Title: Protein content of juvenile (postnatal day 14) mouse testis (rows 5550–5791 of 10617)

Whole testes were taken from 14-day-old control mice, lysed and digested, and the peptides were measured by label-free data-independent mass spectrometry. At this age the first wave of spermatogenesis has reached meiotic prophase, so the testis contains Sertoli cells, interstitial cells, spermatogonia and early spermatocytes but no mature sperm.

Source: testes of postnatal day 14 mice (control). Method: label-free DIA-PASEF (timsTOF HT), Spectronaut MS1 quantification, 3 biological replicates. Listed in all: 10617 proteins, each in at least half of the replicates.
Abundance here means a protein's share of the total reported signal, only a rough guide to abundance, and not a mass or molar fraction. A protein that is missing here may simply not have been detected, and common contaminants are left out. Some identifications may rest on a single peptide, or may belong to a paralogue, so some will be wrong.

5550. Cdc27 (Cell division cycle protein 27 homolog) [A2A6Q5] | 27 ppm
5551. Agpat1 (1-acyl-sn-glycerol-3-phosphate acyltransferase) [A0A0R4J263] | 27 ppm
5552. Tab1 (TGF-beta-activated kinase 1 and MAP3K7-binding protein 1) [Q8CF89] | 27 ppm
5553. Bccip (BRCA2 and CDKN1A-interacting protein) [Q9CWI3] | 27 ppm
5554. 5730455P16Rik (Protein Njmu-R1) [Q9CYI0] | 27 ppm
5555. Fbxo38 (F-box only protein 38) [Q8BMI0] | 27 ppm
5556. Actn3 (Alpha-actinin-3) [O88990] | 27 ppm
5557. Pgghg (Protein-glucosylgalactosylhydroxylysine glucosidase) [Q8BP56] | 27 ppm
5558. Tgfb1 (Transforming growth factor beta-1 proprotein) [P04202] | 27 ppm
5559. Prnd (Prion-like protein doppel) [Q9QUG3] | 27 ppm
5560. Arhgef25 (Rho guanine nucleotide exchange factor 25) [Q9CWR0] | 27 ppm
5561. Gab1 (GRB2-associated-binding protein 1) [Q9QYY0] | 27 ppm
5562. Dph7 (Diphthine methyltransferase) [Q9CYU6] | 27 ppm
5563. Sphk1 (Sphingosine kinase 1) [Q8CI15] | 27 ppm
5564. Raph1 (Ras association (RalGDS/AF-6) and pleckstrin homology domains 1) [F2Z3U3] | 27 ppm
5565. Stx18 (Syntaxin-18) [Q8VDS8] | 27 ppm
5566. Msrb2 (Methionine-R-sulfoxide reductase B2, mitochondrial) [Q78J03] | 27 ppm
5567. Trim12c (Tripartite motif-containing 12C) [D3Z3L3] | 27 ppm
5568. Rbsn (Rabenosyn-5) [Q80Y56] | 27 ppm
5569. Rnf166 (E3 ubiquitin-protein ligase RNF166) [Q3U9F6] | 27 ppm
5570. Sbf1 (Myotubularin-related protein 5) [Q6ZPE2] | 27 ppm
5571. Hcls1 (Hematopoietic lineage cell-specific protein) [P49710] | 27 ppm
5572. Desi2 (Deubiquitinase DESI2) [Q9D291] | 27 ppm
5573. Lonrf3 (LON peptidase N-terminal domain and RING finger protein 3) [Q9D4H7] | 27 ppm
5574. Tp53bp2 (Apoptosis-stimulating of p53 protein 2) [Q8CG79] | 27 ppm
5575. Mertk (Tyrosine-protein kinase Mer) [Q60805] | 27 ppm
5576. Gm15128 (Predicted gene 15128) [A2ADW8] | 27 ppm
5577. Eef1a2 (Elongation factor 1-alpha 2) [P62631] | 27 ppm
5578. Cacul1 (CDK2-associated and cullin domain-containing protein 1) [Q8R0X2] | 27 ppm
5579. Slc25a45 (Solute carrier family 25 member 45) [Q8CFJ7] | 27 ppm
5580. Fn3krp (Ketosamine-3-kinase) [Q8K274] | 27 ppm
5581. Surf6 (Surfeit locus protein 6) [P70279] | 27 ppm
5582. Tdrd12 (Putative ATP-dependent RNA helicase TDRD12) [Q9CWU0] | 27 ppm
5583. Smc6 (Structural maintenance of chromosomes protein 6) [Q924W5] | 27 ppm
5584. Meak7 (MTOR-associated protein MEAK7) [Q8K0P3] | 27 ppm
5585. Pacsin1 (Protein kinase C and casein kinase substrate in neurons protein 1) [Q61644] | 27 ppm
5586. Tprn (Taperin) [A2AI08] | 27 ppm
5587. Tns3 (Tensin-3) [Q5SSZ5] | 27 ppm
5588. Vkorc1l1 (Vitamin K epoxide reductase complex subunit 1-like protein 1) [Q6TEK5] | 27 ppm
5589. Dynlrb2 (Dynein light chain roadblock-type 2) [Q9DAJ5] | 27 ppm
5590. Med9 (Mediator of RNA polymerase II transcription subunit 9) [Q8VCS6] | 27 ppm
5591. Stx4 (Syntaxin-4) [P70452] | 27 ppm
5592. Igkv8-30 (Immunoglobulin kappa chain variable 8-30) [A0A140T8M3] | 27 ppm
5593. Lrg1 (Leucine-rich HEV glycoprotein) [Q91XL1] | 27 ppm
5594. Tssc4 (U5 small nuclear ribonucleoprotein TSSC4) [Q9JHE7] | 27 ppm
5595. Exosc10 (Exosome complex component 10) [P56960] | 27 ppm
5596. Lgr4 (Leucine-rich repeat-containing G-protein coupled receptor 4) [A2ARI4] | 27 ppm
5597. 4930447C04Rik (RIKEN cDNA 4930447C04 gene) [F8WHJ9] | 27 ppm
5598. Htatip2 (Protein HTATIP2) [Q9Z2G9] | 27 ppm
5599. Als2 (Alsin) [Q920R0] | 27 ppm
5600. Edem3 (ER degradation-enhancing alpha-mannosidase-like protein 3) [Q2HXL6] | 27 ppm
5601. Shisa8 (Protein shisa-8) [J3QNX5] | 27 ppm
5602. Tbc1d8 (TBC1 domain family member 8) [Q9Z1A9] | 27 ppm
5603. Pex11b (Peroxisomal membrane protein 11B) [Q9Z210] | 27 ppm
5604. Rexo5 (RNA exonuclease 5) [D3YW29] | 27 ppm
5605. Gls2 (Glutaminase liver isoform, mitochondrial) [Q571F8] | 27 ppm
5606. Obi1 (ORC ubiquitin ligase 1) [Q8K2Y0] | 27 ppm
5607. Psmc3ip (Homologous-pairing protein 2 homolog) [O35047] | 27 ppm
5608. Rbm38 (RNA-binding protein 38) [Q62176] | 27 ppm
5609. Smcr8 (Guanine nucleotide exchange protein SMCR8) [Q3UMB5] | 27 ppm
5610. Ankrd40 (Ankyrin repeat domain-containing protein 40) [Q5SUE8] | 27 ppm
5611. Eif4ebp2 (Eukaryotic translation initiation factor 4E-binding protein 2) [P70445] | 27 ppm
5612. Mrps14 (Small ribosomal subunit protein uS14m) [Q9CR88] | 27 ppm
5613. Mapkbp1 (Mitogen-activated protein kinase-binding protein 1) [A0A0A0MQA2] | 27 ppm
5614. Nmi (N-myc-interactor) [O35309] | 27 ppm
5615. Serf1 (Small EDRK-rich factor 1) [O88892] | 27 ppm
5616. Gabarap (Gamma-aminobutyric acid receptor-associated protein) [Q9DCD6] | 26 ppm
5617. Pom121 (Nuclear envelope pore membrane protein POM 121) [Q8K3Z9] | 26 ppm
5618. Itfg2 (KICSTOR complex protein ITFG2) [Q91WI7] | 26 ppm
5619. Tmbim6 (Bax inhibitor 1) [Q9D2C7] | 26 ppm
5620. Gtf3c3 (General transcription factor IIIC, polypeptide 3) [Q3TMP1] | 26 ppm
5621. Ubb/Ubc (Polyubiquitin-B) [P0CG49] | 26 ppm
5622. Ddx18 (ATP-dependent RNA helicase DDX18) [Q8K363] | 26 ppm
5623. Ccdc39 (Coiled-coil domain-containing protein 39) [Q9D5Y1] | 26 ppm
5624. Srgap1 (SLIT-ROBO Rho GTPase-activating protein 1) [Q91Z69] | 26 ppm
5625. Rpl39 (Large ribosomal subunit protein eL39) [P62892] | 26 ppm
5626. Tcf20 (Transcription factor 20) [Q9EPQ8] | 26 ppm
5627. Pwp2 (Periodic tryptophan protein 2 homolog) [Q8BU03] | 26 ppm
5628. Coro2a (Coronin-2A) [Q8C0P5] | 26 ppm
5629. Mnd1 (Meiotic nuclear division protein 1 homolog) [Q8K396] | 26 ppm
5630. Bag3 (BAG family molecular chaperone regulator 3) [Q9JLV1] | 26 ppm
5631. Acaa1b (3-ketoacyl-CoA thiolase B, peroxisomal) [Q8VCH0] | 26 ppm
5632. Nudt18 (8-oxo-dGDP phosphatase NUDT18) [Q3U2V3] | 26 ppm
5633. Agtrap (Type-1 angiotensin II receptor-associated protein) [Q9WVK0] | 26 ppm
5634. Rbm34 (RNA-binding protein 34) [Q8C5L7] | 26 ppm
5635. Pla2g6 (85/88 kDa calcium-independent phospholipase A2) [P97819] | 26 ppm
5636. Srebf2 (Sterol regulatory element-binding protein 2) [Q3U1N2] | 26 ppm
5637. Lypd11 (Ly6/PLAUR domain-containing 11) [Q8CFJ5] | 26 ppm
5638. Phf20l1 (PHD finger protein 20-like protein 1) [A0A2R8VHV1] | 26 ppm
5639. Limk1 (LIM domain kinase 1) [P53668] | 26 ppm
5640. Gstt2 (Glutathione S-transferase theta-2) [Q61133] | 26 ppm
5641. Glipr2 (Golgi-associated plant pathogenesis-related protein 1) [Q9CYL5] | 26 ppm
5642. Rnf141 (RING finger protein 141) [Q99MB7] | 26 ppm
5643. Ighv1-82 (Immunoglobulin heavy variable 1-82) [A0A0B4J1J7] | 26 ppm
5644. Tbk1 (Serine/threonine-protein kinase TBK1) [Q9WUN2] | 26 ppm
5645. Smg8 (Nonsense-mediated mRNA decay factor SMG8) [Q8VE18] | 26 ppm
5646. Usp11 (Ubiquitin carboxyl-terminal hydrolase 11) [Q99K46] | 26 ppm
5647. Camsap1 (Calmodulin-regulated spectrin-associated protein 1) [A0A0A0MQE5] | 26 ppm
5648. Hykk (Hydroxylysine kinase) [Q5U5V2] | 26 ppm
5649. Prkag2 (5'-AMP-activated protein kinase subunit gamma-2) [Q91WG5] | 26 ppm
5650. Nadk (NAD kinase) [P58058] | 26 ppm
5651. Tsr3 (18S rRNA aminocarboxypropyltransferase) [Q5HZH2] | 26 ppm
5652. Trdmt1 (tRNA (cytosine(38)-C(5))-methyltransferase) [O55055] | 26 ppm
5653. Kif5a (Kinesin heavy chain isoform 5A) [P33175] | 26 ppm
5654. Tmem263 (Transmembrane protein 263) [Q9DAM7] | 26 ppm
5655. Dcun1d3 (DCN1-like protein 3) [Q8K0V2] | 26 ppm
5656. Ecd (Protein ecdysoneless homolog) [Q9CS74] | 26 ppm
5657. Mrpl24 (Large ribosomal subunit protein uL24m) [Q9CQ06] | 26 ppm
5658. Mios (GATOR2 complex protein MIOS) [Q8VE19] | 26 ppm
5659. Pdcl (Phosducin-like protein) [Q9DBX2] | 26 ppm
5660. Snta1 (Alpha-1-syntrophin) [A2AKD7] | 26 ppm
5661. Cdc42ep4 (Cdc42 effector protein 4) [Q9JM96] | 26 ppm
5662. Ints6l (Integrator complex subunit 6-like) [Q8BND4] | 26 ppm
5663. Bbs2 (BBSome complex member BBS2) [Q9CWF6] | 26 ppm
5664. Rab8b (Ras-related protein Rab-8B) [P61028] | 26 ppm
5665. Gpat2 (Glycerol-3-phosphate acyltransferase 2, mitochondrial) [Q14DK4] | 26 ppm
5666. Lrrc8b (Volume-regulated anion channel subunit LRRC8B) [Q5DU41] | 26 ppm
5667. Hmmr (Hyaluronan mediated motility receptor) [Q00547] | 26 ppm
5668. Cetn2 (Centrin-2) [Q9R1K9] | 26 ppm
5669. Tyms (Thymidylate synthase) [P07607] | 26 ppm
5670. Szt2 (KICSTOR complex protein SZT2) [A2A9C3] | 26 ppm
5671. Atp5pf (ATP synthase peripheral stalk subunit F6, mitochondrial) [P97450] | 26 ppm
5672. Wwox (WW domain-containing oxidoreductase) [Q91WL8] | 26 ppm
5673. Ergic1 (Endoplasmic reticulum-Golgi intermediate compartment protein 1) [Q9DC16] | 26 ppm
5674. Zmat2 (Zinc finger matrin-type protein 2) [Q9CPW7] | 26 ppm
5675. Mrpl41 (Large ribosomal subunit protein mL41) [Q9CQN7] | 26 ppm
5676. Mtmr2 (Phosphatidylinositol-3,5-bisphosphate 3-phosphatase MTMR2) [Q9Z2D1] | 26 ppm
5677. Dync2li1 (Cytoplasmic dynein 2 light intermediate chain 1) [Q8K0T2] | 26 ppm
5678. Fxyd1 (Phospholemman) [Q9Z239] | 26 ppm
5679. Lipe (Hormone-sensitive lipase) [P54310] | 26 ppm
5680. Dnttip1 (Deoxynucleotidyltransferase terminal-interacting protein 1) [Q99LB0] | 26 ppm
5681. Tut7 (Terminal uridylyltransferase 7) [Q5BLK4] | 26 ppm
5682. Rpp40 (Ribonuclease P protein subunit p40) [Q8R1F9] | 26 ppm
5683. Arhgap31 (Rho GTPase-activating protein 31) [A6X8Z5] | 26 ppm
5684. Fam204a (Protein FAM204A) [Q8C6C7] | 26 ppm
5685. Rbm15 (RNA-binding protein 15) [Q0VBL3] | 26 ppm
5686. Grn (Progranulin) [P28798] | 26 ppm
5687. Pramel1 (Preferentially expressed antigen in melanoma-like protein 1) [Q99MW3] | 26 ppm
5688. Igkv13-85 (Immunoglobulin kappa chain variable 13-85) [A0A075B666] | 26 ppm
5689. Taok2 (Serine/threonine-protein kinase TAO2) [A0A1L1SSV8] | 26 ppm
5690. Urb1 (Nucleolar pre-ribosomal-associated protein 1) [Q571H0] | 26 ppm
5691. Rpusd2 (Pseudouridylate synthase RPUSD2) [Q149F1] | 26 ppm
5692. Ube3c (Ubiquitin-protein ligase E3C) [Q80U95] | 26 ppm
5693. Gbp2 (Guanylate-binding protein 2) [Q9Z0E6] | 26 ppm
5694. Ppp2r5e (Serine/threonine-protein phosphatase 2A 56 kDa regulatory subunit epsilon isoform) [Q61151] | 26 ppm
5695. Samd1 (Sterile alpha motif domain-containing protein 1) [D3YXK1] | 26 ppm
5696. Fxn (Frataxin, mitochondrial) [O35943] | 26 ppm
5697. Arhgap44 (Rho GTPase-activating protein 44) [Q5SSM3] | 26 ppm
5698. Ahctf1 (Protein ELYS) [Q8CJF7] | 26 ppm
5699. Mon1b (Vacuolar fusion protein MON1 homolog B) [Q8BMQ8] | 26 ppm
5700. Ahdc1 (Transcription factor Gibbin) [Q6PAL7] | 26 ppm
5701. Twsg1 (Twisted gastrulation protein homolog 1) [Q9EP52] | 26 ppm
5702. Mrpl20 (Large ribosomal subunit protein bL20m) [Q9CQL4] | 26 ppm
5703. Smug1 (Single-strand selective monofunctional uracil DNA glycosylase) [Q6P5C5] | 26 ppm
5704. Zswim8 (Zinc finger SWIM domain-containing protein 8) [Q3UHH1] | 26 ppm
5705. Atp6ap1 (V-type proton ATPase subunit S1) [Q9R1Q9] | 26 ppm
5706. Rabepk (Rab9 effector protein with kelch motifs) [Q8VCH5] | 26 ppm
5707. Cog6 (Conserved oligomeric Golgi complex subunit 6) [A0A0R4J0L5] | 26 ppm
5708. Mvk (Mevalonate kinase) [Q9R008] | 26 ppm
5709. Dpy19l2 (Probable C-mannosyltransferase DPY19L2) [P0CW70] | 26 ppm
5710. Vma12 (Vacuolar ATPase assembly protein VMA12) [Q5SYH2] | 26 ppm
5711. Cep135 (Centrosomal protein of 135 kDa) [Q6P5D4] | 26 ppm
5712. Zfp185 (Zinc finger protein 185) [A2BI37] | 26 ppm
5713. Adat3 (Probable inactive tRNA-specific adenosine deaminase-like protein 3) [Q6PAT0] | 26 ppm
5714. Pla2r1 (Secretory phospholipase A2 receptor) [Q62028] | 26 ppm
5715. Pars2 (Probable proline--tRNA ligase, mitochondrial) [Q8CFI5] | 26 ppm
5716. Wls (Protein wntless homolog) [Q6DID7] | 26 ppm
5717. Scamp3 (Secretory carrier-associated membrane protein 3) [O35609] | 26 ppm
5718. Ctbp2 (C-terminal-binding protein 2) [Q91YZ2] | 26 ppm
5719. Dda1 (DET1- and DDB1-associated protein 1) [Q9D9Z5] | 26 ppm
5720. Stk35 (Serine/threonine-protein kinase 35) [Q80ZW0] | 26 ppm
5721. Lrrc8a (Volume-regulated anion channel subunit LRRC8A) [Q80WG5] | 26 ppm
5722. Sap130 (Histone deacetylase complex subunit SAP130) [Q8BIH0] | 26 ppm
5723. Parp9 (Protein mono-ADP-ribosyltransferase PARP9) [Q8CAS9] | 26 ppm
5724. Heatr1 (HEAT repeat-containing protein 1) [G3X9B1] | 26 ppm
5725. Etv6 (Transcription factor ETV6) [P97360] | 26 ppm
5726. Aif1 (Allograft inflammatory factor 1) [O70200] | 26 ppm
5727. Dpt (Dermatopontin) [Q9QZZ6] | 26 ppm
5728. Cry2 (Cryptochrome-2) [Q9R194] | 26 ppm
5729. Tusc1 (Tumor suppressor candidate gene 1 protein homolog) [Q673H1] | 26 ppm
5730. Znf346 (Zinc finger protein 346) [Q9R0B7] | 26 ppm
5731. Bloc1s5 (Biogenesis of lysosome-related organelles complex 1 subunit 5) [Q8R015] | 26 ppm
5732. Slc47a2 (Multidrug and toxin extrusion protein 2) [Q3V050] | 26 ppm
5733. Vamp4 (Vesicle-associated membrane protein 4) [O70480] | 26 ppm
5734. Rmnd5b (E3 ubiquitin-protein transferase RMND5B) [Q91YQ7] | 26 ppm
5735. Mapk7 (Mitogen-activated protein kinase 7) [Q9WVS8] | 26 ppm
5736. Btnl10 (Butyrophilin-like protein 10) [Q9JK39] | 26 ppm
5737. Brd2 (Bromodomain-containing protein 2) [Q7JJ13] | 26 ppm
5738. Mfn2 (Mitofusin-2) [Q80U63] | 25 ppm
5739. Synj2 (phosphoinositide 5-phosphatase) [F8WHD8] | 25 ppm
5740. Med22 (Mediator of RNA polymerase II transcription subunit 22) [Q62276] | 25 ppm
5741. Rab3a (Ras-related protein Rab-3A) [P63011] | 25 ppm
5742. Rfx5 (DNA-binding protein Rfx5) [Q9JL61] | 25 ppm
5743. Tmco1 (Calcium load-activated calcium channel) [Q921L3] | 25 ppm
5744. Farp1 (FERM, ARHGEF and pleckstrin domain-containing protein 1) [F8VPU2] | 25 ppm
5745. Sqor (Sulfide:quinone oxidoreductase, mitochondrial) [Q9R112] | 25 ppm
5746. Plcb4 (1-phosphatidylinositol 4,5-bisphosphate phosphodiesterase) [Q91UZ1] | 25 ppm
5747. Kgd4 (Alpha-ketoglutarate dehydrogenase component 4) [Q9CQX8] | 25 ppm
5748. Tsen34 (tRNA-splicing endonuclease subunit Sen34) [Q8BMZ5] | 25 ppm
5749. Ndufb6 (NADH dehydrogenase [ubiquinone] 1 beta subcomplex subunit 6) [Q3UIU2] | 25 ppm
5750. Terb2 (Telomere repeats-binding bouquet formation protein 2) [Q9D494] | 25 ppm
5751. Acsl5 (Long-chain-fatty-acid--CoA ligase 5) [Q8JZR0] | 25 ppm
5752. Sec61a1 (Protein transport protein Sec61 subunit alpha isoform 1) [P61620] | 25 ppm
5753. Peak1 (Inactive tyrosine-protein kinase PEAK1) [Q69Z38] | 25 ppm
5754. Taf4 (TATA-box-binding protein-associated factor 4) [A0A2I3BPN6] | 25 ppm
5755. Mrtfb (Myocardin-related transcription factor B) [P59759] | 25 ppm
5756. Bora (Protein aurora borealis) [Q8BS90] | 25 ppm
5757. Enthd1 (ENTH domain-containing 1) [E9Q1Z2] | 25 ppm
5758. Ldb1 (LIM domain-binding protein 1) [P70662] | 25 ppm
5759. Dck (Deoxycytidine kinase) [P43346] | 25 ppm
5760. Cln5 (Bis(monoacylglycero)phosphate synthase CLN5) [Q3UMW8] | 25 ppm
5761. Col5a2 (Collagen alpha-2(V) chain) [Q3U962] | 25 ppm
5762. Vps72 (Vacuolar protein sorting-associated protein 72 homolog) [Q62481] | 25 ppm
5763. Poli (DNA polymerase iota) [Q6R3M4] | 25 ppm
5764. Gata4 (Transcription factor GATA-4) [Q08369] | 25 ppm
5765. Dnaaf9 (Dynein axonemal assembly factor 9) [Q7TT23] | 25 ppm
5766. Nars2 (Asparaginyl-tRNA synthetase) [Q8BGV0] | 25 ppm
5767. Fez2 (Fasciculation and elongation protein zeta-2) [Q6TYB5] | 25 ppm
5768. Fam117b (Protein FAM117B) [Q3U3E2] | 25 ppm
5769. Cog1 (Conserved oligomeric Golgi complex subunit 1) [Q9Z160] | 25 ppm
5770. Uba7 (Ubiquitin-like modifier-activating enzyme 7) [Q9DBK7] | 25 ppm
5771. C1qb (Complement C1q subcomponent subunit B) [P14106] | 25 ppm
5772. Cdr2l (Cerebellar degeneration-related protein 2-like) [A2A6T1] | 25 ppm
5773. Nopchap1 (NOP protein chaperone 1) [Q9CX66] | 25 ppm
5774. Igkv8-16 (Immunoglobulin kappa variable 8-16) [A0A0G2JDG9] | 25 ppm
5775. Spg11 (Spatacsin) [Q3UHA3] | 25 ppm
5776. St3gal4 (CMP-N-acetylneuraminate-beta-galactosamide-alpha-2,3-sialyltransferase 4) [Q91Y74] | 25 ppm
5777. Susd2 (Sushi domain-containing protein 2) [Q9DBX3] | 25 ppm
5778. Tceal3 (Transcription elongation factor A protein-like 3) [Q8R0A5] | 25 ppm
5779. Mrps10 (28S ribosomal protein S10, mitochondrial) [E9QJS0] | 25 ppm
5780. Aven (Cell death regulator Aven) [Q9D9K3] | 25 ppm
5781. Mtmr1 (Phosphatidylinositol-3-phosphate phosphatase MTMR1) [Q9Z2C4] | 25 ppm
5782. Cyp4f16 (Cytochrome P450 CYP4F16) [Q99N17] | 25 ppm
5783. Impdh1 (Inosine-5'-monophosphate dehydrogenase 1) [P50096] | 25 ppm
5784. Mtmr3 (Phosphatidylinositol-3,5-bisphosphate 3-phosphatase MTMR3) [Q8K296] | 25 ppm
5785. Ttc39c (Tetratricopeptide repeat protein 39C) [Q8VE09] | 25 ppm
5786. Lysmd3 (LysM and putative peptidoglycan-binding domain-containing protein 3) [Q99LE3] | 25 ppm
5787. Ythdc1 (YTH domain-containing protein 1) [E9Q5K9] | 25 ppm
5788. Arap3 (Arf-GAP with Rho-GAP domain, ANK repeat and PH domain-containing protein 3) [Q8R5G7] | 25 ppm
5789. Stk38l (Serine/threonine-protein kinase 38-like) [Q7TSE6] | 25 ppm
5790. Prepl (Prolyl endopeptidase-like) [Q8C167] | 25 ppm
5791. Mrpl10 (Large ribosomal subunit protein uL10m) [Q3TBW2] | 25 ppm